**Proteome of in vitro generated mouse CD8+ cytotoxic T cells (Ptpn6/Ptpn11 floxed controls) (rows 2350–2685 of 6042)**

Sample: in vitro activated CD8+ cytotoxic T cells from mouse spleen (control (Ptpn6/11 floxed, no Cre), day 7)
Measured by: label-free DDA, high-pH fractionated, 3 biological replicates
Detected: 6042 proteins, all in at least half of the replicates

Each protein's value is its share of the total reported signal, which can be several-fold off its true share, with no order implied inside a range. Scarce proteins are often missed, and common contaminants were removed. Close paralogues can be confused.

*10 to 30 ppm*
symbol,protein_name
Aatf,Protein AATF
Abi3,ABI gene family member 3
Abr,Active breakpoint cluster region-related protein
Acot8,Acyl-coenzyme A thioesterase 8
Adck1,AarF domain-containing protein kinase 1
Adpgk,ADP-dependent glucokinase
Adprs,ADP-ribosylhydrolase ARH3
Aim2,Interferon-inducible protein AIM2
Ak3,"GTP:AMP phosphotransferase AK3, mitochondrial"
Akap13,A-kinase anchor protein 13
Anapc2,Anaphase-promoting complex subunit 2
Anapc5,Anaphase-promoting complex subunit 5
Ankle2,Ankyrin repeat and LEM domain-containing protein 2
Apaf1,Apoptotic protease-activating factor 1
Apmap,Adipocyte plasma membrane-associated protein
Appl1,DCC-interacting protein 13-alpha
Arfgap1,ADP-ribosylation factor GTPase-activating protein 1
Arfip1,Arfaptin-1
Arhgef7,Rho guanine nucleotide exchange factor 7
Armc10,Armadillo repeat-containing protein 10
Armc8,Armadillo repeat-containing protein 8
Asah1,Acid ceramidase
Ascc3,Activating signal cointegrator 1 complex subunit 3
Atp11b,Phospholipid-transporting ATPase IF
Atp5mk,"ATP synthase F(0) complex subunit k, mitochondrial"
Aup1,Lipid droplet-regulating VLDL assembly factor AUP1
Bag1,BAG family molecular chaperone regulator 1
Bak1,Bcl-2 homologous antagonist/killer
Bcr,Breakpoint cluster region protein
Bola1,BolA-like protein 1
Bptf,Bromodomain PHD finger transcription factor
Bud23,18S rRNA (guanine-N(7))-methyltransferase
Card11,Caspase recruitment domain-containing protein 11
Cbx1,Chromobox protein homolog 1
Ccdc9,Coiled-coil domain-containing protein 9
Ccna2,Cyclin-A2
Ccnt1,Cyclin-T1
Cd2bp2,CD2 antigen cytoplasmic tail-binding protein 2
Cd69,Early activation antigen CD69
Cdc34,Ubiquitin-conjugating enzyme E2 R1
Cdc40,Pre-mRNA-processing factor 17
Cdca8,Borealin
Cdipt,CDP-diacylglycerol--inositol 3-phosphatidyltransferase
Cdk5rap3,CDK5 regulatory subunit-associated protein 3
Cep250,Centrosome-associated protein CEP250
Cers5,Ceramide synthase 5
Cggbp1,CGG triplet repeat-binding protein 1
Chd7,Chromodomain-helicase-DNA-binding protein 7
Chmp1a,Charged multivesicular body protein 1a
Chmp1b1,Charged multivesicular body protein 1B1
Ciao1,Probable cytosolic iron-sulfur protein assembly protein CIAO1
Cit,Citron Rho-interacting kinase
Clasp2,CLIP-associating protein 2
Cog5,Conserved oligomeric Golgi complex subunit 5
Colgalt1,Procollagen galactosyltransferase 1
Commd2,COMM domain-containing protein 2
Commd3,COMM domain-containing protein 3
Comtd1,Catechol O-methyltransferase domain-containing protein 1
Copg2,Coatomer subunit gamma-2
Creb1,Cyclic AMP-responsive element-binding protein 1
Crmp1,Dihydropyrimidinase-related protein 1
Ctps2,CTP synthase 2
Ctsb,Cathepsin B
Ctsc,Dipeptidyl peptidase 1
Cul5,Cullin-5
Cwf19l1,CWF19-like protein 1
Cybc1,Cytochrome b-245 chaperone 1
Czib,CXXC motif containing zinc binding protein
Dap3,Small ribosomal subunit protein mS29
Dck,Deoxycytidine kinase
Dcp1a,mRNA-decapping enzyme 1A
Dctn3,Dynactin subunit 3
Ddx51,ATP-dependent RNA helicase DDX51
Degs1,Sphingolipid delta(4)-desaturase DES1
Dennd4c,DENN domain-containing protein 4C
Dera,Deoxyribose-phosphate aldolase
Dhodh,"Dihydroorotate dehydrogenase (quinone), mitochondrial"
Dnajc11,DnaJ homolog subfamily C member 11
Dnph1,5-hydroxymethyl-dUMP N-hydrolase
Dohh,Deoxyhypusine hydroxylase
Drap1,Dr1-associated corepressor
Ech1,"Delta(3,5)-Delta(2,4)-dienoyl-CoA isomerase, mitochondrial"
Eefsec,Selenocysteine-specific elongation factor
Ehd3,EH domain-containing protein 3
Eif4a2,Eukaryotic initiation factor 4A-II
Elf1,ETS-related transcription factor Elf-1
Elmo2,Engulfment and cell motility protein 2
Emc2,ER membrane protein complex subunit 2
Emc7,Endoplasmic reticulum membrane protein complex subunit 7
Eml2,Echinoderm microtubule-associated protein-like 2
Eps15,Epidermal growth factor receptor substrate 15
Erg28,Ergosterol biosynthetic protein 28 homolog
Etfdh,"Electron transfer flavoprotein-ubiquinone oxidoreductase, mitochondrial"
Exoc4,Exocyst complex component 4
Exosc1,Exosome complex component CSL4
Exosc5,Exosome complex component RRP46
Faf2,FAS-associated factor 2
Fam50a,Protein FAM50A
Fanci,Fanconi anemia group I protein homolog
Fis1,Mitochondrial fission 1 protein
Flnb,Filamin-B
Fyn,Tyrosine-protein kinase Fyn
Gale,UDP-glucose 4-epimerase
Galk2,N-acetylgalactosamine kinase
Gatd3,"Glutamine amidotransferase-like class 1 domain-containing protein 3, mitochondrial"
Gba1,Lysosomal acid glucosylceramidase
Gem,GTP-binding protein GEM
Gemin4,Gem (Nuclear organelle) associated protein 4
Gga1,ADP-ribosylation factor-binding protein GGA1
Ghitm,Growth hormone-inducible transmembrane protein
Gid8,Glucose-induced degradation protein 8 homolog
Glmn,Glomulin
Gnpnat1,Glucosamine 6-phosphate N-acetyltransferase
Golt1b,Vesicle transport protein GOT1B
Gopc,Golgi-associated PDZ and coiled-coil motif-containing protein
Gpd1l,Glycerol-3-phosphate dehydrogenase 1-like protein
Gpn1,GPN-loop GTPase 1
Gpsm3,G-protein-signaling modulator 3
Gss,Glutathione synthetase
Gtf2e1,General transcription factor IIE subunit 1
Gzmd,Granzyme D
Haus5,HAUS augmin-like complex subunit 5
Hccs,Holocytochrome c-type synthase
Herc4,Probable E3 ubiquitin-protein ligase HERC4
Hgs,Hepatocyte growth factor-regulated tyrosine kinase substrate
Hibadh,"3-hydroxyisobutyrate dehydrogenase, mitochondrial"
Hpcal1,Hippocalcin-like protein 1
Hsdl2,Hydroxysteroid dehydrogenase-like protein 2
Iap,IgE-binding protein
Ikbkb,Inhibitor of nuclear factor kappa-B kinase subunit beta
Il12rb1,Interleukin-12 receptor subunit beta-1
Il18r1,Interleukin-18 receptor 1
Ints4,Integrator complex subunit 4
Irf2bpl,Probable E3 ubiquitin-protein ligase IRF2BPL
Irf8,Interferon regulatory factor 8
Irgq,Immunity-related GTPase family Q protein
Isoc1,Isochorismatase domain-containing protein 1
Itch,E3 ubiquitin-protein ligase Itchy
Itga11,Integrin alpha-11
Jund,Transcription factor JunD
Kdm1a,Lysine-specific histone demethylase 1A
Kgd4,Alpha-ketoglutarate dehydrogenase component 4
Kidins220,Kinase D-interacting substrate of 220 kDa
Kif21b,Kinesin-like protein KIF21B
Kpna1,Importin subunit alpha-5
Laptm5,Lysosomal-associated transmembrane protein 5
Leo1,RNA polymerase-associated protein LEO1
Lnpk,Endoplasmic reticulum junction formation protein lunapark
Lrch3,DISP complex protein LRCH3
Lsg1,Large subunit GTPase 1 homolog
Lsm14a,Protein LSM14 homolog A
Lss,Lanosterol synthase
Ly9,T-lymphocyte surface antigen Ly-9
Mad1l1,Mitotic spindle assembly checkpoint protein MAD1
Map2k4,Dual specificity mitogen-activated protein kinase kinase 4
Marf1,Meiosis regulator and mRNA stability factor 1
Mdc1,Mediator of DNA damage checkpoint protein 1
Mecr,"Enoyl-[acyl-carrier-protein] reductase, mitochondrial"
Mesd,LRP chaperone MESD
Mettl16,RNA N(6)-adenosine-methyltransferase METTL16
Mia2,Melanoma inhibitory activity protein 2
Mms19,MMS19 nucleotide excision repair protein homolog
Morc3,MORC family CW-type zinc finger protein 3
Morf4l2,Mortality factor 4-like protein 2
Mpdu1,Mannose-P-dolichol utilization defect 1 protein
Mpst,3-mercaptopyruvate sulfurtransferase
Mre11,Double-strand break repair protein MRE11
Mrpl1,Large ribosomal subunit protein uL1m
Mrpl11,Large ribosomal subunit protein uL11m
Mrpl21,Large ribosomal subunit protein bL21m
Mrpl40,Large ribosomal subunit protein mL40
Mrpl46,Large ribosomal subunit protein mL46
Mrps30,Large ribosomal subunit protein mL65
Mrps34,Small ribosomal subunit protein mS34
Mrps35,Small ribosomal subunit protein mS35
Mrps6,Small ribosomal subunit protein bS6m
Msto1,Protein misato homolog 1
Mtatp8,ATP synthase F(0) complex subunit 8
Myd88,Myeloid differentiation primary response protein MyD88
Napg,Gamma-soluble NSF attachment protein
Naxe,NAD(P)H-hydrate epimerase
Ncapd3,Condensin-2 complex subunit D3
Ncbp2,Nuclear cap-binding protein subunit 2
Ndufa12,NADH dehydrogenase [ubiquinone] 1 alpha subcomplex subunit 12
Ndufa2,NADH dehydrogenase [ubiquinone] 1 alpha subcomplex subunit 2
Ndufa5,NADH dehydrogenase [ubiquinone] 1 alpha subcomplex subunit 5
Ndufb11,"NADH dehydrogenase [ubiquinone] 1 beta subcomplex subunit 11, mitochondrial"
Ndufb4,NADH dehydrogenase [ubiquinone] 1 beta subcomplex subunit 4
Ndufc2,NADH dehydrogenase [ubiquinone] 1 subunit C2
Necap2,Adaptin ear-binding coat-associated protein 2
Nedd9,Enhancer of filamentation 1
Nfu1,"NFU1 iron-sulfur cluster scaffold homolog, mitochondrial"
Ngdn,Neuroguidin
Niban1,Protein Niban 1
Nip7,60S ribosome subunit biogenesis protein NIP7 homolog
Nipbl,Nipped-B-like protein
Nln,"Neurolysin, mitochondrial"
Nmral1,NmrA-like family domain-containing protein 1
Nnt,"NAD(P) transhydrogenase, mitochondrial"
Noc3l,Nucleolar complex protein 3 homolog
Nol11,Nucleolar protein 11
Nol8,Nucleolar protein 8
Nptn,Neuroplastin
Nqo2,Ribosyldihydronicotinamide dehydrogenase [quinone]
Nt5dc1,5'-nucleotidase domain-containing protein 1
Nudt16l1,Tudor-interacting repair regulator protein
Nudt3,Diphosphoinositol polyphosphate phosphohydrolase 1
Nudt9,"ADP-ribose pyrophosphatase, mitochondrial"
Nup43,Nucleoporin Nup43
Nusap1,Nucleolar and spindle-associated protein 1
Ociad1,OCIA domain-containing protein 1
Os9,Protein OS-9
Pafah1b3,Platelet-activating factor acetylhydrolase IB subunit alpha1
Pag1,Phosphoprotein associated with glycosphingolipid-enriched microdomains 1
Parn,Poly(A)-specific ribonuclease PARN
Parp10,Protein mono-ADP-ribosyltransferase PARP10
Pbrm1,Protein polybromo-1
Pcid2,PCI domain-containing protein 2
Pcnt,Pericentrin
Pdcd4,Programmed cell death protein 4
Pelo,Protein pelota homolog
Phpt1,14 kDa phosphohistidine phosphatase
Plscr1,Phospholipid scramblase 1
Pnkp,Bifunctional polynucleotide phosphatase/kinase
Pnpt1,"Polyribonucleotide nucleotidyltransferase 1, mitochondrial"
Pola2,DNA polymerase alpha subunit B
Pole3,DNA polymerase epsilon subunit 3
Polr2h,"DNA-directed RNA polymerases I, II, and III subunit RPABC3"
Ppie,Peptidyl-prolyl cis-trans isomerase E
Ppif,"Peptidyl-prolyl cis-trans isomerase F, mitochondrial"
Ppil2,RING-type E3 ubiquitin-protein ligase PPIL2
Ppil4,Peptidyl-prolyl cis-trans isomerase-like 4
Ppp1r14b,Protein phosphatase 1 regulatory subunit 14B
Ppp2r5a,Serine/threonine-protein phosphatase 2A 56 kDa regulatory subunit alpha isoform
Ppp3ca,Protein phosphatase 3 catalytic subunit alpha
Ppt1,Palmitoyl-protein thioesterase 1
Prc1,Protein regulator of cytokinesis 1
Prmt3,Protein arginine N-methyltransferase 3
Prpf38a,Pre-mRNA-splicing factor 38A
Prpsap1,Phosphoribosyl pyrophosphate synthase-associated protein 1
Psmf1,Proteasome inhibitor PI31 subunit
Psmg3,Proteasome assembly chaperone 3
Ptpn18,Tyrosine-protein phosphatase non-receptor type 18
Q6PIU9,Uncharacterized protein FLJ45252 homolog
Rab3gap2,Rab3 GTPase-activating protein non-catalytic subunit
Racgap1,Rac GTPase-activating protein 1
Rala,Ras-related protein Ral-A
Rasgrp2,RAS guanyl-releasing protein 2
Rbck1,RanBP-type and C3HC4-type zinc finger-containing protein 1
Rbl1,Retinoblastoma-like protein 1
Rbm19,Probable RNA-binding protein 19
Rbm34,RNA-binding protein 34
Rbm42,RNA-binding protein 42
Rbms1/Rbms3,"RNA-binding motif, single-stranded-interacting protein 1"
Rcn2,Reticulocalbin-2
Reps1,RalBP1-associated Eps domain-containing protein 1
Rftn1,Raftlin
Rheb,GTP-binding protein Rheb
Rnf126,E3 ubiquitin-protein ligase RNF126
Rock2,Rho-associated protein kinase 2
Rpap3,RNA polymerase II-associated protein 3
Rpf1,Ribosome production factor 1
Rrp15,RRP15-like protein
Saal1,Protein SAAL1
Sacs,Sacsin
Samd9l,Sterile alpha motif domain-containing protein 9-like
Satb1,DNA-binding protein SATB1
Scaf11,SR-related CTD-associated factor 11
Scamp3,Secretory carrier-associated membrane protein 3
Sec11c,Signal peptidase complex catalytic subunit SEC11C
Sec23a,Protein transport protein Sec23A
Sec24a,Protein transport protein Sec24A
Sel1l,Protein sel-1 homolog 1
Serpine2,Glia-derived nexin
Sgpl1,Sphingosine-1-phosphate lyase 1
Sirt2,NAD-dependent protein deacetylase sirtuin-2
Slc25a1,"Tricarboxylate transport protein, mitochondrial"
Slc25a13,"Electrogenic aspartate/glutamate antiporter SLC25A13, mitochondrial"
Slc25a24,Mitochondrial adenyl nucleotide antiporter SLC25A24
Slc38a1,Sodium-coupled neutral amino acid symporter 1
Slc7a1,High affinity cationic amino acid transporter 1
Smap1,Stromal membrane-associated protein 1
Smg1,Serine/threonine-protein kinase SMG1
Smpd4,Sphingomyelin phosphodiesterase 4
Snap23,Synaptosomal-associated protein 23
Snf8,Vacuolar-sorting protein SNF8
Sp1,Transcription factor Sp1
Sptlc1,Serine palmitoyltransferase 1
Sra1,Steroid receptor RNA activator 1
Ssbp1,"Single-stranded DNA-binding protein, mitochondrial"
Stag1,Cohesin subunit SA-1
Stub1,E3 ubiquitin-protein ligase CHIP
Szrd1,SUZ RNA-binding domain-containing
Tbc1d2b,TBC1 domain family member 2B
Tbk1,Serine/threonine-protein kinase TBK1
Tgfb1,Transforming growth factor beta-1 proprotein
Thada,tRNA (32-2'-O)-methyltransferase regulator THADA
Thoc5,THO complex subunit 5 homolog
Timeless,Protein timeless homolog
Tkfc,Triokinase/FMN cyclase
Tle3,Transducin-like enhancer protein 3
Tmed3,Transmembrane emp24 domain-containing protein 3
Tmem109,Voltage-gated monoatomic cation channel TMEM109
Tmem43,Transmembrane protein 43
Tnip1,TNFAIP3-interacting protein 1
Tp53bp1,TP53-binding protein 1
Traf3ip3,TRAF3-interacting JNK-activating modulator
Trim16,Tripartite motif-containing protein 16
Trim33,E3 ubiquitin-protein ligase TRIM33
Trmt1,tRNA (guanine(26)-N(2))-dimethyltransferase
Tsnax,Translin-associated protein X
Tut1,Speckle targeted PIP5K1A-regulated poly(A) polymerase
Twf1,Twinfilin-1
Ube2o,(E3-independent) E2 ubiquitin-conjugating enzyme UBE2O
Ubfd1,Ubiquitin domain-containing protein UBFD1
Ubxn7,UBX domain-containing protein 7
Uqcr10,Cytochrome b-c1 complex subunit 9
Uqcrq,Cytochrome b-c1 complex subunit 8
Usp19,Ubiquitin carboxyl-terminal hydrolase 19
Usp25,Ubiquitin carboxyl-terminal hydrolase 25
Utp11,Probable U3 small nucleolar RNA-associated protein 11
Vps26a,Vacuolar protein sorting-associated protein 26A
Washc5,WASH complex subunit 5
Wdr26,WD repeat-containing protein 26
Wdr6,tRNA (34-2'-O)-methyltransferase regulator WDR6
Wdr76,WD repeat-containing protein 76
Wrnip1,ATPase WRNIP1
Wwp1,NEDD4-like E3 ubiquitin-protein ligase WWP1
Yy1,Transcriptional repressor protein YY1
Zbp1,Z-DNA-binding protein 1
Zbtb8os,Protein archease
Zmat2,Zinc finger matrin-type protein 2
Zmiz1,Zinc finger MIZ domain-containing protein 1
Znf330,Zinc finger protein 330
Znrd2,Protein ZNRD2
Zwint,Outer kinetochore KNL1 complex subunit ZWINT